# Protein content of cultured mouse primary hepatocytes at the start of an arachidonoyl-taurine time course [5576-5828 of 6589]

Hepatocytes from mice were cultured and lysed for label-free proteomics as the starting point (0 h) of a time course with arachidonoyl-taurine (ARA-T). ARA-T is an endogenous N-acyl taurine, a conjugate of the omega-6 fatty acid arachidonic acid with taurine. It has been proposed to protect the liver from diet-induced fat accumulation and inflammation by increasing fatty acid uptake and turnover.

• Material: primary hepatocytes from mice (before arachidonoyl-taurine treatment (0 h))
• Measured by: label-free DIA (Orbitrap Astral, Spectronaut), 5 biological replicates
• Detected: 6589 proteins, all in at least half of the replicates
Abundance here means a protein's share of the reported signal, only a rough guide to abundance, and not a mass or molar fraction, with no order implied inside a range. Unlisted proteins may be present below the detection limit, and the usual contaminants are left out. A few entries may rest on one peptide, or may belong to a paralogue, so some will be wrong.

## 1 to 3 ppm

| Gene | Protein name |
| --- | --- |
| Aamp | Angio-associated migratory cell protein |
| Abhd17b | Alpha/beta hydrolase domain-containing protein 17B |
| Abhd18 | Protein ABHD18 |
| Acsm2 | Acyl-coenzyme A synthetase ACSM2, mitochondrial |
| Actr5 | Actin-related protein 5 |
| Actr8 | Actin-related protein 8 |
| Adcy9 | Adenylate cyclase type 9 |
| Adgrg4 | Adhesion G-protein coupled receptor G4 |
| AI182371 | Expressed sequence AI182371 |
| Airim | AFG2-interacting ribosome maturation factor |
| Akap9 | A-kinase anchor protein 9 |
| Anapc7 | Anaphase-promoting complex subunit 7 |
| Angptl3 | Angiopoietin-related protein 3 |
| Ankib1 | Ankyrin repeat and IBR domain-containing protein 1 |
| Ankrd27 | Ankyrin repeat domain-containing protein 27 |
| Aox1 | Aldehyde oxidase 1 |
| Ap3m1 | AP-3 complex subunit mu-1 |
| Ap5m1 | AP-5 complex subunit mu-1 |
| Araf | Serine/threonine-protein kinase A-Raf |
| Arhgap45 | Rho GTPase-activating protein 45 |
| Arhgef12 | Rho guanine nucleotide exchange factor 12 |
| Armh3 | Armadillo-like helical domain-containing protein 3 |
| Arsk | Arylsulfatase K |
| Art4 | Ecto-ADP-ribosyltransferase 4 |
| Atp8b1 | Phospholipid-transporting ATPase IC |
| Bag4 | BAG family molecular chaperone regulator 4 |
| Bap1 | Ubiquitin carboxyl-terminal hydrolase BAP1 |
| Baz2a | Bromodomain adjacent to zinc finger domain protein 2A |
| Bco1 | Beta,beta-carotene 15,15'-dioxygenase |
| Becn1 | Beclin-1 |
| Bmp1 | Bone morphogenetic protein 1 |
| Brd8 | Bromodomain-containing protein 8 |
| Brms1 | Breast cancer metastasis-suppressor 1 homolog |
| Btaf1 | B-TFIID TATA-box binding protein associated factor 1 |
| C5 | Complement C5 |
| C8a | Complement component C8 alpha chain |
| Casp8 | Caspase-8 |
| Ccdc107 | Coiled-coil domain-containing protein 107 |
| Ccdc126 | Coiled-coil domain-containing protein 126 |
| Ccdc137 | Coiled-coil domain-containing protein 137 |
| Ccn2 | CCN family member 2 |
| Cdyl | Chromodomain Y-like protein |
| Celf2 | CUGBP Elav-like family member 2 |
| Cep43 | Centrosomal protein 43 |
| Chil3 | Chitinase-like protein 3 |
| Chkb | Choline/ethanolamine kinase |
| Cic | Protein capicua homolog |
| Clasp2 | CLIP-associating protein 2 |
| Clock | Circadian locomoter output cycles protein kaput |
| Commd6 | COMM domain-containing protein 6 |
| Cpped1 | Serine/threonine-protein phosphatase CPPED1 |
| Crip1 | Cysteine-rich protein 1 |
| Cttnbp2nl | CTTNBP2 N-terminal-like protein |
| Cwf19l1 | CWF19-like protein 1 |
| Cyth2 | Cytohesin-2 |
| Dbn1 | Drebrin |
| Dbr1 | Lariat debranching enzyme |
| Dennd1a | DENN domain-containing protein 1A |
| Dhx35 | Probable ATP-dependent RNA helicase DHX35 |
| Dock9 | Dedicator of cytokinesis protein 9 |
| Dpf3 | Zinc finger protein DPF3 |
| Dusp11 | RNA/RNP complex-1-interacting phosphatase |
| Efnb1 | Ephrin-B1 |
| Ell2 | RNA polymerase II elongation factor ELL2 |
| Enpp5 | Ectonucleotide pyrophosphatase/phosphodiesterase family member 5 |
| Enpp6 | Glycerophosphocholine cholinephosphodiesterase ENPP6 |
| Epha1 | Ephrin type-A receptor 1 |
| Evpl | Envoplakin |
| Fgd4 | FYVE, RhoGEF and PH domain-containing protein 4 |
| Fhip1b | FHF complex subunit HOOK-interacting protein 1B |
| Fosl2 | Fos-related antigen 2 |
| Frk | Tyrosine-protein kinase FRK |
| Fscn1 | Fascin |
| Gabpb1 | GA-binding protein subunit beta-1 |
| Gbp9 | Guanylate-binding protein 9 |
| Gemin6 | Gem-associated protein 6 |
| Gemin7 | Gem-associated protein 7 |
| Gfus | GDP-L-fucose synthase |
| Gpatch1 | G patch domain-containing protein 1 |
| Gpr39 | G-protein coupled receptor 39 |
| Gtf2e1 | General transcription factor IIE subunit 1 |
| Hao2 | 2-Hydroxyacid oxidase 2 |
| Hbs1l | HBS1-like protein |
| Hectd3 | E3 ubiquitin-protein ligase HECTD3 |
| Herc4 | Probable E3 ubiquitin-protein ligase HERC4 |
| Hikeshi | Protein Hikeshi |
| Hspg2 | Basement membrane-specific heparan sulfate proteoglycan core protein |
| Hycc2 | Hyccin 2 |
| Igf1 | Insulin-like growth factor 1 |
| Ing5 | Inhibitor of growth protein 5 |
| Irf2bp1 | Interferon regulatory factor 2-binding protein 1 |
| Isg20 | Interferon-stimulated gene 20 kDa protein |
| Jam2 | Junctional adhesion molecule B |
| Kansl3 | KAT8 regulatory NSL complex subunit 3 |
| Kat7 | Histone acetyltransferase KAT7 |
| Kdm3b | Lysine-specific demethylase 3B |
| Kdm6a | Lysine-specific demethylase 6A |
| Kif1c | Kinesin-like protein KIF1C |
| Kin | DNA/RNA-binding protein KIN17 |
| Klc1 | Kinesin light chain 1 |
| Klf3 | Krueppel-like factor 3 |
| Klhl7 | Kelch-like protein 7 |
| Lgsn | Lengsin |
| Lrrc41 | Leucine-rich repeat-containing protein 41 |
| Ltn1 | E3 ubiquitin-protein ligase listerin |
| Ly6a | Lymphocyte antigen 6A-2/6E-1 |
| Ly75 | Lymphocyte antigen 75 |
| Manea | Glycoprotein endo-alpha-1,2-mannosidase |
| Map2k4 | Dual specificity mitogen-activated protein kinase kinase 4 |
| Marveld1 | MARVEL domain-containing protein 1 |
| Mdc1 | Mediator of DNA damage checkpoint protein 1 |
| Med14 | Mediator of RNA polymerase II transcription subunit 14 |
| Med24 | Mediator of RNA polymerase II transcription subunit 24 |
| Med8 | Mediator of RNA polymerase II transcription subunit 8 |
| Mettl3 | N(6)-adenosine-methyltransferase catalytic subunit METTL3 |
| Mettl8 | tRNA N(3)-cytidine methyltransferase METTL8, mitochondrial |
| Mfsd6 | Major facilitator superfamily domain-containing protein 6 |
| Micall1 | MICAL-like protein 1 |
| Mkln1 | Muskelin |
| Mmp14 | Matrix metalloproteinase-14 |
| Mob4 | MOB-like protein phocein |
| Morc2a | ATPase MORC2A |
| Mroh1 | Maestro heat-like repeat-containing protein family member 1 |
| Mrpl52 | Large ribosomal subunit protein mL52 |
| Msrb3 | Methionine-R-sulfoxide reductase B3, mitochondrial |
| Mst1 | Hepatocyte growth factor-like protein |
| Naa20 | N-alpha-acetyltransferase 20 |
| Naa35 | N-alpha-acetyltransferase 35, NatC auxiliary subunit |
| Ncoa4 | Nuclear receptor coactivator 4 |
| Nf2 | Merlin |
| Ngef | Ephexin-1 |
| Nhlrc2 | NHL repeat-containing protein 2 |
| Niban2 | Protein Niban 2 |
| Nnmt | Nicotinamide N-methyltransferase |
| Nom1 | Nucleolar MIF4G domain-containing protein 1 |
| Nrg1 | Pro-neuregulin-1, membrane-bound isoform |
| Nsmce3 | Non-structural maintenance of chromosomes element 3 homolog |
| Nub1 | NEDD8 ultimate buster 1 |
| Nudt16 | U8 snoRNA-decapping enzyme |
| Parp4 | Protein mono-ADP-ribosyltransferase PARP4 |
| Pcid2 | PCI domain-containing protein 2 |
| Pdcd2 | Programmed cell death protein 2 |
| Pdp1 | [Pyruvate dehydrogenase [acetyl-transferring]]-phosphatase 1, mitochondrial |
| Pepd | Xaa-Pro dipeptidase |
| Pgpep1 | Pyroglutamyl-peptidase 1 |
| Phf10 | PHD finger protein 10 |
| Pigu | GPI-anchor transamidase component PIGU |
| Pik3c3 | Phosphatidylinositol 3-kinase catalytic subunit type 3 |
| Pin4 | Peptidyl-prolyl cis-trans isomerase NIMA-interacting 4 |
| Pla2g6 | 85/88 kDa calcium-independent phospholipase A2 |
| Pld1 | Phospholipase D1 |
| Plxna1 | Plexin-A1 |
| Plxnb1 | Plexin-B1 |
| Pnrc1 | Proline-rich nuclear receptor coactivator 1 |
| Polr2f | DNA-directed RNA polymerases I, II, and III subunit RPABC2 |
| Polr3e | DNA-directed RNA polymerase III subunit RPC5 |
| Ppm1f | Protein phosphatase 1F |
| Ppp1r16a | Protein phosphatase 1 regulatory subunit 16A |
| Ppp2r5a | Serine/threonine-protein phosphatase 2A 56 kDa regulatory subunit alpha isoform |
| Ppp2r5d | Serine/threonine-protein phosphatase 2A 56 kDa regulatory subunit |
| Prorsd1 | Prolyl-tRNA synthetase associated domain-containing protein 1 |
| Prps2 | Ribose-phosphate pyrophosphokinase 2 |
| Prrc2b | Protein PRRC2B |
| Ptprc | Receptor-type tyrosine-protein phosphatase C |
| Pus7 | Pseudouridylate synthase 7 homolog |
| Q3TQI7 | Splicing factor C9orf78 homolog |
| Q9CWU4 | UPF0690 protein C1orf52 homolog |
| Q9CYI0 | Protein Njmu-R1 |
| Qrich1 | Transcriptional regulator QRICH1 |
| Rab8b | Ras-related protein Rab-8B |
| Rabl6 | Rab-like protein 6 |
| Ranbp9 | Ran-binding protein 9 |
| Rassf7 | Ras association domain-containing protein 7 |
| Rbm34 | RNA-binding protein 34 |
| Rfc1 | Replication factor C subunit 1 |
| Rhbdf2 | Inactive rhomboid protein 2 |
| Rhou | Rho-related GTP-binding protein RhoU |
| Rhpn2 | Rhophilin-2 |
| Rimoc1 | RAB7A-interacting MON1-CCZ1 complex subunit 1 |
| Rin3 | Ras and Rab interactor 3 |
| Rsrp1 | Arginine/serine-rich protein 1 |
| Sdsl | Serine dehydratase-like |
| Senp1 | Sentrin-specific protease 1 |
| Serf1/Serf2 | Small EDRK-rich factor 1 |
| Setd2 | Histone-lysine N-methyltransferase SETD2 |
| Sh3pxd2b | SH3 and PX domain-containing protein 2B |
| Sipa1 | Signal-induced proliferation-associated protein 1 |
| Skic2 | Superkiller complex protein 2 |
| Skic3 | Superkiller complex protein 3 |
| Slc26a6 | Solute carrier family 26 member 6 |
| Slc5a6 | Sodium-dependent multivitamin transporter |
| Snx15 | Sorting nexin-15 |
| Spart | Spartin |
| Stard13 | StAR-related lipid transfer protein 13 |
| Stk35 | Serine/threonine-protein kinase 35 |
| Ston2 | Stonin-2 |
| Suz12 | Polycomb protein Suz12 |
| Swi5 | DNA repair protein SWI5 homolog |
| Tada2b | Transcriptional adapter |
| Taf8 | Transcription initiation factor TFIID subunit 8 |
| Taok1 | Serine/threonine-protein kinase TAO1 |
| Tbck | TBC domain-containing protein kinase-like protein |
| Tcn2 | Transcobalamin-2 |
| Tdo2 | Tryptophan 2,3-dioxygenase |
| Tead3 | Transcriptional enhancer factor TEF-5 |
| Tent4b | Terminal nucleotidyltransferase 4B |
| Tgfbi | Transforming growth factor-beta-induced protein ig-h3 |
| Tgfbr1 | TGF-beta receptor type-1 |
| Thap4 | Peroxynitrite isomerase THAP4 |
| Them6 | Protein THEM6 |
| Thop1 | Thimet oligopeptidase |
| Timd2 | T-cell immunoglobulin and mucin domain-containing protein 2 |
| Tp53bp1 | TP53-binding protein 1 |
| Trim24 | Transcription intermediary factor 1-alpha |
| Trip10 | Cdc42-interacting protein 4 |
| Trit1 | tRNA dimethylallyltransferase |
| Trmt61a | tRNA (adenine(58)-N(1))-methyltransferase catalytic subunit TRMT61A |
| Ttc33 | Tetratricopeptide repeat protein 33 |
| Ttc39c | Tetratricopeptide repeat protein 39C |
| Ttf1 | Transcription termination factor 1 |
| Tut4 | Terminal uridylyltransferase 4 |
| Txndc11 | Thioredoxin domain-containing protein 11 |
| Txnip | Thioredoxin-interacting protein |
| Ube2f | NEDD8-conjugating enzyme UBE2F |
| Ublcp1 | Ubiquitin-like domain-containing CTD phosphatase 1 |
| Ubr2 | E3 ubiquitin-protein ligase UBR2 |
| Uckl1 | Uridine-cytidine kinase-like 1 |
| Unc5b | Netrin receptor UNC5B |
| Usp28 | Ubiquitin carboxyl-terminal hydrolase 28 |
| Usp46 | Ubiquitin carboxyl-terminal hydrolase 46 |
| Usp47 | Ubiquitin carboxyl-terminal hydrolase 47 |
| Vps41 | Vacuolar protein sorting-associated protein 41 homolog |
| Vps8 | Vacuolar protein sorting-associated protein 8 homolog |
| Washc3 | WASH complex subunit 3 |
| Wdr37 | WD repeat-containing protein 37 |
| Wdr77 | Methylosome protein WDR77 |
| Wdr83 | WD repeat domain-containing protein 83 |
| Wrap53 | Telomerase Cajal body protein 1 |
| Xpc | DNA repair protein complementing XP-C cells homolog |
| Yeats4 | YEATS domain-containing protein 4 |
| Yrdc | Threonylcarbamoyl-AMP synthase |
| Zbtb1 | Zinc finger and BTB domain-containing protein 1 |
| Zcchc17 | Zinc finger CCHC domain-containing protein 17 |
| Zdhhc6 | Palmitoyltransferase ZDHHC6 |
| Zeb1 | Zinc finger E-box-binding homeobox 1 |
| Zfp91 | E3 ubiquitin-protein ligase ZFP91 |
| Zfp970 | OTTMUSG00000016588 protein |
| Zftraf1 | Zinc finger TRAF-type-containing protein 1 |
| Zmym2 | Zinc finger MYM-type protein 2 |
| Zmynd11 | Zinc finger MYND domain-containing protein 11 |
| Znf280c | Zinc finger protein 280C |
| Znf280d | Zinc finger protein 280D |
| Znrd2 | Protein ZNRD2 |